Polar metabolites and lipids in the cerebral cortex of young wild-type C57BL/6NJ mice (HILIC, positive ion mode)

Cerebral cortex was taken from perfused brains of 1-month-old male wild-type mice, which served as controls in a study of mice lacking one copy of Zmym2, a gene linked to schizophrenia and neurodevelopmental disorders. Tissue was homogenized and extracted with acetonitrile/methanol, and the extract was analysed by hydrophilic interaction chromatography with positive-mode mass spectrometry, which favours amino acids, amines, nucleosides and polar lipids.

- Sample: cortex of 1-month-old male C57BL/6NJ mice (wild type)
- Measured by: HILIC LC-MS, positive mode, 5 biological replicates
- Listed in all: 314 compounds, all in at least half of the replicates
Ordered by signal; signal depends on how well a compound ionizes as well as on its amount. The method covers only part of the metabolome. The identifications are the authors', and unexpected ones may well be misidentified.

| Rank | Compound |
| --- | --- |
| 1 | GABA |
| 2 | PC 34:1 |
| 3 | Phenylalanine |
| 4 | Leucine |
| 5 | PC 34:2 |
| 6 | PE 38:6 |
| 7 | PC 32:0 |
| 8 | PE P-38:6 or PE O-38:7 |
| 9 | Isoleucine |
| 10 | Valine |
| 11 | Tyrosine |
| 12 | PC 36:4 |
| 13 | Dimethylarginine |
| 14 | Creatine |
| 15 | Cytosine |
| 16 | Nicotinamide |
| 17 | Choline |
| 18 | SDMA |
| 19 | Carnitine |
| 20 | SM 18:1;O2/18:0 |
| 21 | Glycine |
| 22 | Allantoin |
| 23 | N-Acetylaspartic acid |
| 24 | Tryptophan |
| 25 | Glycerophosphocholine |
| 26 | Trimethylamine N-oxide |
| 27 | Taurine |
| 28 | Adenosine |
| 29 | PE 40:6 |
| 30 | PE 38:4 |
| 31 | PE P-40:6 or PE O-40:7 |
| 32 | Inosine |
| 33 | CAR 2:0 |
| 34 | Phosphocholine |
| 35 | PC 30:0 |
| 36 | Pantothenic acid |
| 37 | SM 18:1;O2/18:1 |
| 38 | Arginine |
| 39 | Glutamine |
| 40 | LPC 16:0 |
| 41 | Anserine |
| 42 | PE P-38:4 or PE O-38:5 |
| 43 | Ornithine |
| 44 | Cer 18:1;O2/18:0 |
| 45 | Guanosine |
| 46 | PC P-34:0 or PC O-34:1 |
| 47 | LPE 22:6 |
| 48 | PE P-38:5 or PE O-38:6 |
| 49 | PE 34:1 |
| 50 | 3-Dehydroxycarnitine |
| 51 | PE 36:4 |
| 52 | Glutamic acid |
| 53 | PE 36:2 |
| 54 | PE P-36:4 or PE O-36:5 |
| 55 | Cytidine |
| 56 | Sphingosine |
| 57 | LPE 18:0 |
| 58 | Betaine |
| 59 | myo-Inositol |
| 60 | LPE 20:4 |
| 61 | N-Acetylglutamic acid |
| 62 | PE P-34:1 or PE O-34:2 |
| 63 | 5'-Methylthioadenosine |
| 64 | PC 31:0 |
| 65 | Xanthine |
| 66 | SM 18:1;O2/16:0 |
| 67 | PC O-32:0 |
| 68 | Proline |
| 69 | PE P-40:4 or PE O-40:5 |
| 70 | LPC 18:0 |
| 71 | Acetylcholine |
| 72 | PE P-36:2 or PE O-36:3 |
| 73 | Lysine |
| 74 | LPC 18:1 |
| 75 | AICAR |
| 76 | PC 33:1 |
| 77 | Phosphoethanolamine |
| 78 | DG 36:3 |
| 79 | N6,N6,N6-Trimethyllysine |
| 80 | LPE 18:1 |
| 81 | LPC 20:4 |
| 82 | PC 33:0 |
| 83 | PC P-32:0 or PC O-32:1 |
| 84 | Creatinine |
| 85 | Agmatine |
| 86 | PC 36:5 |
| 87 | Aspartic acid |
| 88 | Cer 18:1;O2/24:1 |
| 89 | Thymidine |
| 90 | Thiamine |
| 91 | N2,N2-Dimethylguanosine |
| 92 | Cer 18:1;O2/20:1 |
| 93 | PE P-36:1 or PE O-36:2 |
| 94 | LPC 22:6 |
| 95 | LPE 16:0 |
| 96 | Sphinganine |
| 97 | SPB 16:1;O2 |
| 98 | GlcCer 18:1;O2/18:0 |
| 99 | S-Adenosylmethionine |
| 100 | PE 34:2 |
| 101 | Sphingosine 20:1;O2 |
| 102 | PC P-36:3 or PC O-36:4 |
| 103 | DG 36:4 |
| 104 | PE 36:3 |
| 105 | PC P-34:1 or PC O-34:2 |
| 106 | N-Acetylhistidine |
| 107 | Trigonelline |
| 108 | CAR 8:0;O |
| 109 | LPE P-18:0 or LPE O-18:1 |
| 110 | DG 38:5 |
| 111 | SM 18:1;O2/19:1 |
| 112 | Cer 18:1;O2/24:2 |
| 113 | Argininosuccinic acid |
| 114 | Cer 18:1;O2/16:0 |
| 115 | Bilirubin |
| 116 | CAR 5:0;O |
| 117 | PC P-38:6 or PC O-38:7 |
| 118 | PC P-36:4 or PC O-36:5 |
| 119 | C17:1 anandamide |
| 120 | SM 18:1;O2/20:0 |
| 121 | Methionine |
| 122 | PC P-38:4 or PC O-38:5 |
| 123 | Heme |
| 124 | Ala-His |
| 125 | Biopterin |
| 126 | PE P-34:0 or PE O-34:1 |
| 127 | CAR 14:0 |
| 128 | CAR 16:0 |
| 129 | N1-Acetylspermidine |
| 130 | PC P-38:5 or PC O-38:6 |
| 131 | N-Monomethylarginine |
| 132 | CAR 14:0;O |
| 133 | GlcCer 18:2;O2/22:0 |
| 134 | Cer 18:1;O2/16:1 |
| 135 | SM 18:1;O2/20:1 |
| 136 | Alanine |
| 137 | PC 32:2 |
| 138 | N-Acetylarginine |
| 139 | Sarcosine |
| 140 | PE P-34:2 or PE O-34:3 |
| 141 | PC 35:2 |
| 142 | Biliverdin |
| 143 | Histidine |
| 144 | SM 18:1;O2/22:2 |
| 145 | PE P-39:6 or PE O-39:7 |
| 146 | PC 28:0 |
| 147 | 1-Methylhistamine |
| 148 | CAR 22:1 |
| 149 | Cer 18:1;O2/22:1 |
| 150 | PC 30:1 |
| 151 | PC P-36:1 or PC O-36:2 |
| 152 | Oleoyl ethanolamide |
| 153 | CAR 22:0 |
| 154 | N6-Methyllysine |
| 155 | PE O-38:3 |
| 156 | LPC 16:1 |
| 157 | CAR 18:1 |
| 158 | SM 18:1;O2/22:1 |
| 159 | Cer 18:1;O2/12:0 |
| 160 | PE 32:1 |
| 161 | CAR 18:0 |
| 162 | Proline betaine |
| 163 | SM 18:1;O2/17:0 |
| 164 | CAR 4:0;OH |
| 165 | SM 18:1;O2/15:0 |
| 166 | 1-Methyladenosine |
| 167 | CAR 24:0 |
| 168 | 4-Guanidinobutanoic acid |
| 169 | N6,N6-Dimethyllysine |
| 170 | cAMP |
| 171 | PC P-38:3 or PC O-38:4 |
| 172 | Cer 18:1;O2/20:0 |
| 173 | CAR 24:1 |
| 174 | Urocanic acid |
| 175 | Serine |
| 176 | SM 18:1;O2/16:1 |
| 177 | CAR 5:0 |
| 178 | Asparagine |
| 179 | PC P-36:2 or PC O-36:3 |
| 180 | N-Acetylmethionine |
| 181 | LPC 18:2 |
| 182 | PC P-36:0 or PC O-36:1 |
| 183 | SM 18:1;O2/22:0 |
| 184 | CAR 20:4 |
| 185 | Glu-Gln |
| 186 | LPC 20:1 |
| 187 | Cer 18:1;O2/18:2 |
| 188 | 11-Deoxycortisol |
| 189 | PC 34:4 |
| 190 | N-palmitoyl glutamine |
| 191 | Phytosphingosine |
| 192 | 7alpha-Hydroxy-4-cholesten-3-one |
| 193 | Homoanserine |
| 194 | Palmitoylethanolamide |
| 195 | N1-Methyl-2-pyridone-5-carboxamide |
| 196 | PE 37:4 |
| 197 | CAR 3:0 |
| 198 | Serotonin |
| 199 | Linoleoyl ethanolamide |
| 200 | Threonine |
| 201 | Putrescine |
| 202 | 7-Methylguanine |
| 203 | Cer 18:1;O2/23:1 |
| 204 | 1-Methylnicotinamide |
| 205 | N-Acetylisoputreanine |
| 206 | SPB 20:0;O2 |
| 207 | Deoxycytidine |
| 208 | Xanthosine |
| 209 | Pro-Pro |
| 210 | Anandamide |
| 211 | Cer 18:1;O2/19:1 |
| 212 | beta-Alanine |
| 213 | 3-Methylhistidine |
| 214 | DG 36:2 |
| 215 | N-Acetylglycine |
| 216 | N-Acetylornithine |
| 217 | Methylimidazoleacetic acid |
| 218 | LPC 22:4 |
| 219 | GlcCer 18:1;O2/22:0 |
| 220 | Hydroxyproline |
| 221 | PC 31:1 |
| 222 | C-Glycosyltryptophan |
| 223 | N4-Acetylcytidine |
| 224 | CAR 4:0 |
| 225 | PC 33:2 |
| 226 | Homoarginine |
| 227 | N-Acetylglutamine |
| 228 | LPC 17:0 |
| 229 | LPC 14:0 |
| 230 | Palmitoleoyl ethanolamide |
| 231 | Tyr-Lys |
| 232 | Pro-Ala |
| 233 | CAR 16:1 |
| 234 | Cer 18:1;O2/17:0 |
| 235 | S-Adenosylhomocysteine |
| 236 | LPC 24:0 |
| 237 | LPC 20:0 |
| 238 | 5-Methylcytidine |
| 239 | LPC 22:0 |
| 240 | 2-Methylguanosine |
| 241 | O-Ethylhomoserine |
| 242 | Cer 18:1;O2/22:2 |
| 243 | Pipecolic acid |
| 244 | Hypotaurine |
| 245 | Alloisoleucine |
| 246 | GlcCer 18:2;O2/23:0 |
| 247 | SM 18:1;O2/19:0 |
| 248 | SM 18:1;O2/14:0 |
| 249 | Ala-Ala |
| 250 | Cer 18:1;O2/15:0 |
| 251 | Histamine |
| 252 | LPC O-16:0 |
| 253 | Ile-Pro |
| 254 | Cer 18:1;O2/17:1 |
| 255 | LPE 18:2 |
| 256 | 1-DeoxyCer 18:0;O2/24:1 |
| 257 | Ala-Thr |
| 258 | FAPy-adenine |
| 259 | 3-Methoxytyramine |
| 260 | CAR DC3:0 |
| 261 | CAR 6:0;OH |
| 262 | Cer 18:1;O2/14:0 |
| 263 | GlcCer 18:1;O2/20:0 |
| 264 | Cystine |
| 265 | PC P-34:2 or PC O-34:3 |
| 266 | CAR 20:0 |
| 267 | CAR 20:1 |
| 268 | CAR 18:1;O |
| 269 | Guanidoacetic acid |
| 270 | Cer 18:1;O2/22:0 |
| 271 | CAR 16:0;OH |
| 272 | CAR 15:2 |
| 273 | Carnosine |
| 274 | N-Eicosanoyl ethanolamine |
| 275 | LPE 17:0 |
| 276 | CAR DC6:0 |
| 277 | N-Acetylgalactosamine |
| 278 | Imidazolepropionic acid |
| 279 | LPC 15:0 |
| 280 | TG 46:2 |
| 281 | Asp-Val |
| 282 | Pyroglutamic acid |
| 283 | LPC P-18:0 or LPC O-18:1 |
| 284 | Val-Asp |
| 285 | Sphingosine 14:1;O2 |
| 286 | LPE 16:1 |
| 287 | Ser-Arg |
| 288 | CAR 4:0;DC |
| 289 | Alanyl-lysine |
| 290 | Leucyl-Glycine |
| 291 | CAR 18:0;OH |
| 292 | CAR 12:0 |
| 293 | N-Acetylalanine |
| 294 | Pro-Val |
| 295 | 1-Methylguanine |
| 296 | Deoxyadenosine |
| 297 | Phe-Leu |
| 298 | CAR 5:1 |
| 299 | Tyr-Leu |
| 300 | Tyramine |
| 301 | N-Acetylleucine |
| 302 | LPC P-16:0 or LPC O-16:1 |
| 303 | 2-Aminooctanoic acid |
| 304 | LPE 20:2 |
| 305 | Arginyl-alanine |
| 306 | Cadaverine |
| 307 | N-Acetylputrescine |
| 308 | Gly-Arg |
| 309 | Methionine sulfoxide |
| 310 | Glu-Gly |
| 311 | CAR 14:1 |
| 312 | 5-Methylcytosine |
| 313 | Methylguanidine |
| 314 | N-Acetyltryptophan |

The inhibitory neurotransmitter GABA leads the list, followed by branched-chain and aromatic amino acids, creatine, choline-containing compounds and the neuronal marker N-acetylaspartic acid. Ranks follow instrument response, which differs widely between compounds, so poorly ionizing metabolites such as glutamate fall lower than their true tissue levels would suggest.